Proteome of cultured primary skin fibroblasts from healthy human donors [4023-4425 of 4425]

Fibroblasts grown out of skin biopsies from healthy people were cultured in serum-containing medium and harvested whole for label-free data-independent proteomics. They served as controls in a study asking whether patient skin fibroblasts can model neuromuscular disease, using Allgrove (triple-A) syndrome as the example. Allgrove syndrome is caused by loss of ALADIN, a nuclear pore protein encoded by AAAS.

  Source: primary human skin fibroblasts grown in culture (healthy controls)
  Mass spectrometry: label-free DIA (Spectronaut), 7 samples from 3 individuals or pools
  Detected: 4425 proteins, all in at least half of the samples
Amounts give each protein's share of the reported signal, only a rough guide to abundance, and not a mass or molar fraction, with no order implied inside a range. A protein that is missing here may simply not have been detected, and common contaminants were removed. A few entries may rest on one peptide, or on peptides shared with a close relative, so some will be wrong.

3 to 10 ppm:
Alanine--tRNA ligase, mitochondrial (AARS2); Protein AATF (AATF); Actin-binding LIM protein 3 (ABLIM3); Angiotensin-converting enzyme (ACE); Acylphosphatase-2 (ACYP2); Adhesion G protein-coupled receptor A2 (ADGRA2); Arf-GAP with GTPase, ANK repeat and PH domain-containing protein 3 (AGAP3); 1-acyl-sn-glycerol-3-phosphate acyltransferase delta (AGPAT4).
Protein ELYS (AHCTF1); A-kinase anchor protein 11 (AKAP11); A-kinase anchor protein 8 (AKAP8); E3 ubiquitin-protein ligase AMFR (AMFR); Ankyrin repeat and KH domain-containing protein 1 (ANKHD1); AP-3 complex subunit mu-2 (AP3M2); AP-4 complex subunit sigma-1 (AP4S1); Amyloid beta precursor protein binding family B member 1 (APBB1).
Cotranscriptional regulator ARB2A (ARB2A); Rho GTPase-activating protein 21 (ARHGAP21); Rho GTPase-activating protein 22 (ARHGAP22); Rho GTPase-activating protein 24 (ARHGAP24); Rho GTPase-activating protein 5 (ARHGAP5); Rho guanine nucleotide exchange factor 11 (ARHGEF11); E3 ubiquitin-protein ligase ARIH2 (ARIH2); Set1/Ash2 histone methyltransferase complex subunit ASH2 (ASH2L).
Polycomb group protein ASXL1 (ASXL1); Autophagy-related protein 13 (ATG13); Serine-protein kinase ATM (ATM); Beta-1,3-galactosyltransferase 6 (B3GALT6); BAG family molecular chaperone regulator 5 (BAG5); 2-oxoisovalerate dehydrogenase subunit beta, mitochondrial (BCKDHB); B-cell CLL/lymphoma 9-like protein (BCL9L); Mitochondrial chaperone BCS1 (BCS1L).
Dual E2 ubiquitin-conjugating enzyme/E3 ubiquitin-protein ligase BIRC6 (BIRC6); Biogenesis of lysosome-related organelles complex 1 subunit 4 (BLOC1S4); Biorientation of chromosomes in cell division protein 1-like 1 (BOD1L1); BLOC-1-related complex subunit 7 (BORCS7); Bisphosphoglycerate mutase (BPGM); Bromodomain-containing protein 3 (BRD3); Transcription factor IIIB 90 kDa subunit (BRF1); TATA-binding protein-associated factor 172 (BTAF1).
Ashwin (C2orf49); UPF0669 protein C6orf120 (C6orf120); Splicing factor Cactin (CACTIN); Calcium-binding and coiled-coil domain-containing protein 2 (CALCOCO2); Calcium homeostasis modulator protein 2 (CALHM2); Guided entry of tail-anchored proteins factor CAMLG (CAMLG); Calmodulin-regulated spectrin-associated protein 2 (CAMSAP2); Caspase-6 (CASP6).
Cyclin-dependent kinase 2 (CDK2); CDKN2A-interacting protein (CDKN2AIP); Cerebellar degeneration-related protein 2-like (CDR2L); Centrosomal protein of 170 kDa protein B (CEP170B); Cingulin-like protein 1 (CGNL1); Cell growth regulator with EF hand domain protein 1 (CGREF1); Mitochondrial intermembrane space import and assembly protein 40 (CHCHD4); Chromodomain-helicase-DNA-binding protein 3 (CHD3).
Charged multivesicular body protein 7 (CHMP7); Chondroitin sulfate glucuronyltransferase (CHPF2); Cip1-interacting zinc finger protein (CIZ1); CLIP-associating protein 2 (CLASP2); CCR4-NOT transcription complex subunit 11 (CNOT11); CCR4-NOT transcription complex subunit 3 (CNOT3); Cordon-bleu protein-like 1 (COBLL1); Conserved oligomeric Golgi complex subunit 3 (COG3).
Coilin (COIL); Coronin-1A (CORO1A); Copine-7 (CPNE7); Beta/gamma crystallin domain-containing protein 1 (CRYBG1); Diacylglycerol lipase-beta (DAGLB); ATP-dependent RNA helicase DDX19A (DDX19A); Probable ATP-dependent RNA helicase DDX20 (DDX20); Probable ATP-dependent RNA helicase DDX49 (DDX49).
Probable ATP-dependent RNA helicase DDX52 (DDX52); Diacylglycerol O-acyltransferase 1 (DGAT1); Dihydroorotate dehydrogenase (quinone), mitochondrial (DHODH); DnaJ homolog subfamily C member 21 (DNAJC21); DnaJ homolog subfamily C member 25 (DNAJC25); DnaJ homolog subfamily C member 5 (DNAJC5); Dedicator of cytokinesis protein 11 (DOCK11); Evolutionarily conserved signaling intermediate in Toll pathway, mitochondrial (ECSIT).
EGF-containing fibulin-like extracellular matrix protein 1 (EFEMP1); Elongin-A (ELOA); Exosome complex component RRP40 (EXOSC3); Exostosin-2 (EXT2); Tissue factor (F3); Protein FAM118B (FAM118B); Constitutive coactivator of PPAR-gamma-like protein 2 (FAM120C); FERM, ARHGEF and pleckstrin domain-containing protein 2 (FARP2).
FAST kinase domain-containing protein 2, mitochondrial (FASTKD2); F-box only protein 38 (FBXO38); FAD synthase (FLAD1); Fragile X messenger ribonucleoprotein 1 (FMR1); Fos-related antigen 2 (FOSL2); FAD-dependent oxidoreductase domain-containing protein 1 (FOXRED1); Protein furry homolog-like (FRYL); Frizzled-1 (FZD1).
GA-binding protein alpha chain (GABPA); Neutral alpha-glucosidase C (GANC); 2-amino-3-ketobutyrate coenzyme A ligase, mitochondrial (GCAT); Glycine cleavage system H protein, mitochondrial (GCSH); Glucose-induced degradation protein 8 homolog (GID8); Glomulin (GLMN); Guanine nucleotide-binding protein subunit alpha-12 (GNA12); Guanine nucleotide-binding protein G(I)/G(S)/G(O) subunit gamma-5 (GNG5).
G patch domain-containing protein 8 (GPATCH8); GPN-loop GTPase 1 (GPN1); Integral membrane protein GPR180 (GPR180); General transcription factor 3C polypeptide 1 (GTF3C1); General transcription factor 3C polypeptide 4 (GTF3C4); General transcription factor 3C polypeptide 5 (GTF3C5); Haloacid dehalogenase-like hydrolase domain-containing protein 2 (HDHD2); Haloacid dehalogenase-like hydrolase domain-containing 5 (HDHD5).
HEAT repeat-containing protein 5A (HEATR5A); HEAT repeat-containing protein 5B (HEATR5B); Homocysteine-responsive endoplasmic reticulum-resident ubiquitin-like domain member 1 protein (HERPUD1); Porphobilinogen deaminase (HMBS); BLOC-2 complex member HPS5 (HPS5); 3 beta-hydroxysteroid dehydrogenase type 7 (HSD3B7); Intercellular adhesion molecule 1 (ICAM1); Isocitrate dehydrogenase [NAD] subunit gamma, mitochondrial (IDH3G).
Interferon-induced transmembrane protein 2 (IFITM2); Immunoglobulin superfamily member 10 (IGSF10); Interleukin-6 receptor subunit beta (IL6ST); Phosphatidylinositide phosphatase SAC2 (INPP5F); Phosphatidylinositol 3,4,5-trisphosphate 5-phosphatase 2 (INPPL1); Integrator complex subunit 13 (INTS13); Integrator complex subunit 3 (INTS3); Isochorismatase domain-containing protein 1 (ISOC1).
Integrin beta-3 (ITGB3); Inositol 1,4,5-trisphosphate-gated calcium channel ITPR2 (ITPR2); Protein ITPRID2 (ITPRID2); KN motif and ankyrin repeat domain-containing protein 1 (KANK1); Histone acetyltransferase KAT7 (KAT7); E3 ubiquitin-protein ligase KCMF1 (KCMF1); Lysine-specific demethylase 3B (KDM3B); Sickle tail protein homolog (KIAA1217).
Protein KRI1 homolog (KRI1); Laminin subunit alpha-4 (LAMA4); La-related protein 6 (LARP6); LIM domain-containing protein 1 (LIMD1); Leucine-rich repeat and calponin homology domain-containing protein 4 (LRCH4); Leucine-rich repeat-containing protein 41 (LRRC41); LysM and putative peptidoglycan-binding domain-containing protein 3 (LYSMD3); Mitotic spindle assembly checkpoint protein MAD2A (MAD2L1).
Melanoma-associated antigen D1 (MAGED1); Mitogen-activated protein kinase kinase kinase 7 (MAP3K7); Microtubule-associated protein RP/EB family member 2 (MAPRE2); Methyl-CpG-binding domain protein 1 (MBD1); Muscleblind-like protein 1 (MBNL1); MyoD family inhibitor domain-containing protein (MDFIC); Mediator of RNA polymerase II transcription subunit 15 (MED15); Myocyte-specific enhancer factor 2D (MEF2D).
Methylated-DNA--protein-cysteine methyltransferase (MGMT); Adenylyltransferase and sulfurtransferase MOCS3 (MOCS3); U3 small nucleolar ribonucleoprotein protein MPP10 (MPHOSPH10); 55 kDa erythrocyte membrane protein (MPP1); Mitochondrial inner membrane protein Mpv17 (MPV17); Large ribosomal subunit protein bL33m (MRPL33); Mitochondrial fission regulator 1-like (MTFR1L); N-alpha-acetyltransferase 35, NatC auxiliary subunit (NAA35).
N-alpha-acetyltransferase 40 (NAA40); NGFI-A-binding protein 2 (NAB2); Nicotinate phosphoribosyltransferase (NAPRT); Neurobeachin (NBEA); Nibrin (NBN); Adaptin ear-binding coat-associated protein 1 (NECAP1); Neurofibromin (NF1); Nuclear factor NF-kappa-B p100 subunit (NFKB2).
Nuclear transcription factor Y subunit gamma (NFYC); Nucleolar MIF4G domain-containing protein 1 (NOM1); Atrial natriuretic peptide receptor 2 (NPR2); Nuclear receptor 2C2-associated protein (NR2C2AP); 5-cytosine rRNA methyltransferase NSUN4 (NSUN4); 5'-nucleotidase domain-containing protein 1 (NT5DC1); Cytosolic Fe-S cluster assembly factor NUBP1 (NUBP1); Nucleoporin NUP188 (NUP188).
Obscurin-like protein 1 (OBSL1); Oxysterol-binding protein-related protein 1 (OSBPL1A); Oxysterol-binding protein-related protein 2 (OSBPL2); Oxidation resistance protein 1 (OXR1); Paralemmin-1 (PALM); Protein PALS1 (PALS1); Mitochondrial import inner membrane translocase subunit TIM16 (PAM16); Pantothenate kinase 2, mitochondrial (PANK2).
4'-phosphopantetheine phosphatase (PANK4); Presenilin-associated rhomboid-like protein, mitochondrial (PARL); Protein mono-ADP-ribosyltransferase PARP9 (PARP9); Phenazine biosynthesis-like domain-containing protein (PBLD); Protocadherin gamma-A11 (PCDHGA11); Prenylcysteine oxidase 1-like (PCYOX1L); Peroxisomal biogenesis factor 3 (PEX3); Peroxisomal targeting signal 1 receptor (PEX5).
Phosphatase and actin regulator 2 (PHACTR2); PH-interacting protein (PHIP); Pleckstrin homology-like domain family B member 2 (PHLDB2); Phosphatidylinositol 4,5-bisphosphate 3-kinase catalytic subunit alpha isoform (PIK3CA); Phosphatidylinositol 3-kinase regulatory subunit alpha (PIK3R1); Phosphatidylinositol 3-kinase regulatory subunit beta (PIK3R2); E3 ubiquitin-protein ligase Praja-2 (PJA2); 1-phosphatidylinositol 4,5-bisphosphate phosphodiesterase beta-4 (PLCB4).
DNA-directed RNA polymerase I subunit RPA1 (POLR1A); DNA-directed RNA polymerase II subunit RPB9 (POLR2I); Serine/threonine-protein phosphatase 1 regulatory subunit 10 (PPP1R10); Calcineurin subunit B type 1 (PPP3R1); 5'-AMP-activated protein kinase subunit beta-2 (PRKAB2); Protein kinase C delta type (PRKCD); Protein kinase C iota type (PRKCI); Proteasome subunit beta type-10 (PSMB10).
Prostaglandin reductase 2 (PTGR2); Phosphatidylglycerophosphatase and protein-tyrosine phosphatase 1 (PTPMT1); Receptor-type tyrosine-protein phosphatase F (PTPRF); 6-pyruvoyl tetrahydrobiopterin synthase (PTS); Peroxisomal membrane protein 2 (PXMP2); Ras-related protein Rap-2c (RAP2C); Rap guanine nucleotide exchange factor 2 (RAPGEF2); Probable RNA-binding protein 19 (RBM19).
RNA-binding protein 42 (RBM42); RNA-binding motif, single-stranded-interacting protein 1 (RBMS1); RAB11-binding protein RELCH (RELCH); Replication factor C subunit 1 (RFC1); Repulsive guidance molecule B (RGMB); Regucalcin (RGN); RILP-like protein 1 (RILPL1); E3 ubiquitin-protein ligase RING1 (RING1).
RAD50-interacting protein 1 (RINT1); Serine/threonine-protein kinase RIO3 (RIOK3); Regulator of microtubule dynamics protein 2 (RMDN2); Ribonuclease H2 subunit B (RNASEH2B); RING finger protein 214 (RNF214); Regulation of nuclear pre-mRNA domain-containing protein 2 (RPRD2); Ubiquitin-ribosomal protein eS31 fusion protein (RPS27A); Ras-related GTP-binding protein C (RRAGC).
NAD(P)H oxidoreductase RTN4IP1, mitochondrial (RTN4IP1); Protein S100-A14 (S100A14); Protein SAAL1 (SAAL1); Sacsin (SACS); Protein Smaug homolog 2 (SAMD4B); Splicing factor, arginine/serine-rich 19 (SCAF1); Protein SCAF11 (SCAF11); Secernin-3 (SCRN3).
Vesicle transport protein SFT2A (SFT2D1); Small G protein signaling modulator 3 (SGSM3); Protein Shroom3 (SHROOM3); Signal-induced proliferation-associated 1-like protein 1 (SIPA1L1); NAD-dependent protein deacetylase sirtuin-3, mitochondrial (SIRT3); Monocarboxylate transporter 2 (SLC16A7); Mitochondrial glutathione transporter SLC25A40 (SLC25A40); Long-chain fatty acid transport protein 3 (SLC27A3).
Sodium bicarbonate cotransporter 3 (SLC4A7); Y+L amino acid transporter 2 (SLC7A6); Sodium/calcium exchanger 1 (SLC8A1); Sodium/hydrogen exchanger 7 (SLC9A7); Sorting nexin-21 (SNX21); VPS10 domain-containing receptor SorCS2 (SORCS2); Ankyrin repeat domain-containing protein SOWAHC (SOWAHC); Transcription factor Sp1 (SP1).
Transcription factor Sp3 (SP3); Spermatogenesis-associated serine-rich protein 2 (SPATS2); Kinetochore protein Spc25 (SPC25); Sepiapterin reductase (SPR); Hsc70-interacting protein (ST13); Cohesin subunit SA-1 (STAG1); Double-stranded RNA-binding protein Staufen homolog 2 (STAU2); Stomatin-like protein 1 (STOML1).
Syntaxin-10 (STX10); Suppressor of fused homolog (SUFU); Small ubiquitin-related modifier 3 (SUMO3); Rho GTPase-activating protein SYDE1 (SYDE1); Nesprin-3 (SYNE3); Protein TANC1 (TANC1); Transport and Golgi organization protein 2 homolog (TANGO2); Threonine--tRNA ligase, mitochondrial (TARS2).
TBC1 domain family member 2A (TBC1D2); TBC1 domain family member 24 (TBC1D24); Tubulin-specific chaperone E (TBCE); Telomerase protein component 1 (TEP1); Telomeric repeat-binding factor 2 (TERF2); Alpha-globin transcription factor CP2 (TFCP2); TGF-beta receptor type-1 (TGFBR1); Triokinase/FMN cyclase (TKFC).
Transmembrane protein 120A (TMEM120A); Transmembrane protein 128 (TMEM128); Transmembrane protein 231 (TMEM231); Tumor necrosis factor alpha-induced protein 2 (TNFAIP2); Transportin-3 (TNPO3); Torsin-2A (TOR2A); Trafficking protein particle complex subunit 9 (TRAPPC9); Tripartite motif-containing protein 16 (TRIM16).
E3 ubiquitin-protein ligase TRIM32 (TRIM32); tRNA (guanine(10)-N(2))-methyltransferase TRMT11 (TRMT11); tRNA (uracil-5-)-methyltransferase homolog A (TRMT2A); Hamartin (TSC1); Tuberin (TSC2); 18S rRNA aminocarboxypropyltransferase (TSR3); TELO2-interacting protein 1 homolog (TTI1); Thioredoxin domain-containing protein 15 (TXNDC15).
Thioredoxin reductase 2, mitochondrial (TXNRD2); Ubiquitin-conjugating enzyme E2 Q1 (UBE2Q1); Ubiquilin-4 (UBQLN4); E3 ubiquitin-protein ligase UBR1 (UBR1); E3 ubiquitin-protein ligase UBR5 (UBR5); Putative E3 ubiquitin-protein ligase UBR7 (UBR7); Ubiquitin-conjugating enzyme E2 variant 3 (UEVLD); Protein unc-93 homolog B1 (UNC93B1).
Ubiquinol-cytochrome c reductase complex assembly factor 2 (UQCC2); Ubiquitin carboxyl-terminal hydrolase 11 (USP11); UDP-glucuronic acid decarboxylase 1 (UXS1); Vesicle-associated membrane protein 4 (VAMP4); Guanine nucleotide exchange factor VAV2 (VAV2); Spermatogenesis-defective protein 39 homolog (VIPAS39); Protein virilizer homolog (VIRMA); Intermembrane lipid transfer protein VPS13C (VPS13C).
Vacuolar protein sorting-associated protein 37B (VPS37B); Actin-binding protein WASF3 (WASF3); WD repeat-containing protein 47 (WDR47); tRNA (34-2'-O)-methyltransferase regulator WDR6 (WDR6); Pre-mRNA-splicing factor SYF1 (XAB2); Exportin-6 (XPO6); DNA repair protein XRCC4 (XRCC4); 3'-5' RNA helicase YTHDC2 (YTHDC2).
Zinc finger C2HC domain-containing protein 1A (ZC2HC1A); Zinc finger E-box-binding homeobox 1 (ZEB1); AN1-type zinc finger protein 2B (ZFAND2B); E3 ubiquitin-protein ligase ZFP91 (ZFP91); Zinc finger FYVE domain-containing protein 1 (ZFYVE1); Zinc finger MYND domain-containing protein 11 (ZMYND11); Zinc finger protein 281 (ZNF281); Protein zwilch homolog (ZWILCH).

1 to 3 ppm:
4-aminobutyrate aminotransferase, mitochondrial (ABAT); Acyl-CoA dehydrogenase family member 10 (ACAD10); Adenylate cyclase type 9 (ADCY9); N-acetylglucosamine-6-phosphate deacetylase (AMDHD2); Angiomotin-like protein 2 (AMOTL2); Annexin A10 (ANXA10); AT-rich interactive domain-containing protein 1B (ARID1B); Protein bicaudal D homolog 1 (BICD1); Integrator complex assembly factor BRAT1 (BRAT1); Hsp90 co-chaperone Cdc37-like 1 (CDC37L1); Inhibitor of nuclear factor kappa-B kinase subunit alpha (CHUK); CCHC-type zinc finger nucleic acid binding protein (CNBP); Copine-8 (CPNE8); Carbamoyl-phosphate synthase [ammonia], mitochondrial (CPS1); ATP-dependent RNA helicase DHX8 (DHX8); DnaJ homolog subfamily C member 17 (DNAJC17); Protein dpy-30 homolog (DPY30); E3 ubiquitin-protein ligase DTX3L (DTX3L); Autotaxin (ENPP2); Ectonucleoside triphosphate diphosphohydrolase 4 (ENTPD4); Fatty acid desaturase 3 (FADS3); Protein FAM210B, mitochondrial (FAM210B); Uncharacterized protein FAM241A (FAM241A); Galactose mutarotase (GALM); HCLS1-associated protein X-1 (HAX1).
Putative hydroxypyruvate isomerase (HYI); Interferon-induced protein with tetratricopeptide repeats 3 (IFIT3); Integrator complex subunit 2 (INTS2); Lysine-specific histone demethylase 2 (KDM1B); Kinesin-like protein KIF3A (KIF3A); Kinesin-associated protein 3 (KIFAP3); Limbic system-associated membrane protein (LSAMP); E3 ubiquitin-protein transferase MAEA (MAEA); Mitochondrial assembly of ribosomal large subunit protein 1 (MALSU1); Nucleotidyltransferase MB21D2 (MB21D2); N(6)-adenosine-methyltransferase non-catalytic subunit METTL14 (METTL14); Misshapen-like kinase 1 (MINK1); Small ribosomal subunit protein uS10m (MRPS10); Maturin (MTURN); Neuronal calcium sensor 1 (NCS1); Neogenin (NEO1); OTU domain-containing protein 7B (OTUD7B); 3-oxoacyl-[acyl-carrier-protein] synthase, mitochondrial (OXSM); Protein mono-ADP-ribosyltransferase PARP14 (PARP14); Serine/threonine-protein phosphatase 2A 65 kDa regulatory subunit A beta isoform (PPP2R1B); Mitochondrial ribonuclease P catalytic subunit (PRORP); Polypyrimidine tract-binding protein 2 (PTBP2); RAB7A-interacting MON1-CCZ1 complex subunit 1 (RIMOC1); NAD(+) hydrolase SARM1 (SARM1); Protein salvador homolog 1 (SAV1).
Excitatory amino acid transporter 1 (SLC1A3); Peroxisomal membrane protein PMP34 (SLC25A17); Proton-coupled amino acid transporter 1 (SLC36A1); Snurportin-1 (SNUPN); Protein spire homolog 1 (SPIRE1); StAR-related lipid transfer protein 5 (STARD5); Metalloreductase STEAP2 (STEAP2); TGF-beta-activated kinase 1 and MAP3K7-binding protein 2 (TAB2); Transcription factor 12 (TCF12); Thrombomodulin (THBD); E3 ubiquitin-protein ligase TRIM38 (TRIM38); Ubiquitin-conjugating enzyme E2 G1 (UBE2G1); UBX domain-containing protein 8 (UBXN8); Something about silencing protein 10 (UTP3); WD repeat-containing protein 91 (WDR91); Zinc finger CCCH domain-containing protein 13 (ZC3H13); Zinc finger protein 330 (ZNF330).

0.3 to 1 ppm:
AF4/FMR2 family member 4 (AFF4); Calmegin (CLGN); GTPase IMAP family member 4 (GIMAP4); Histone H3.3 (H3-3A); E3 SUMO-protein ligase NSE2 (NSMCE2); CMP-sialic acid transporter (SLC35A1); Testis-specific Y-encoded-like protein 1 (TSPYL1); Actin-binding protein WASF1 (WASF1).